Vesicle-associated membrane protein 711 (VAMP711), Arabidopsis thaliana

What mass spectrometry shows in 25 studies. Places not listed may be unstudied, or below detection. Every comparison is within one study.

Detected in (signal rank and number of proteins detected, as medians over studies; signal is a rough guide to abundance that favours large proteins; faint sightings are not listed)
  leaf trichomes  no. 160 of 940 (1 study)
  root  no. 1600 of 5700 (6 studies, 990 to 2500)
  leaf epidermis (Arabidopsis thaliana with Fusarium graminearum)  no. 1500 of 3600 (1 study)
  leaf epidermis  no. 1600 of 3700 (1 study)
  shoot  no. 1900 of 4800 (4 studies, 1600 to 3700)
  seedling  no. 2700 of 4900 (9 studies, middle half 2000 to 2900)
  whole plant  no. 2800 of 4600 (4 studies, 2100 to 3900)
  cell suspension culture  no. 3200 of 4800 (1 study)

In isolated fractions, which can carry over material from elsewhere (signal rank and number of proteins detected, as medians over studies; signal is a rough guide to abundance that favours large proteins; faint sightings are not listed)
  root, plasma membrane  no. 280 of 4800 (1 study)
  leaf, Golgi apparatus  no. 160 of 730 (1 study)
  leaf, membranes  no. 570 of 2600 (1 study)

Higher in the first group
  Arabidopsis thaliana Col-0 plants; carbon starvation vs control with carbon: 1.6x (n=4)
  Arabidopsis thaliana Col-0 plants; nitrogen starvation vs control with nitrogen: 2.5x (n=4)
  Arabidopsis thaliana plants; nitrogen starvation vs control with nitrogen, in atg5 knockout: 2.9x (n=4)
  Arabidopsis thaliana plants; nitrogen starvation vs control with nitrogen, in atg7 knockout: 1.9x (n=4)
  Arabidopsis thaliana plants; nitrogen starvation vs control with nitrogen, in atg8 nine-gene mutant: 1.8x (n=4)

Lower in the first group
  Arabidopsis thaliana plants; carbon starvation vs control with carbon, in atg7 knockout: quantified only in atg7 control (n=4)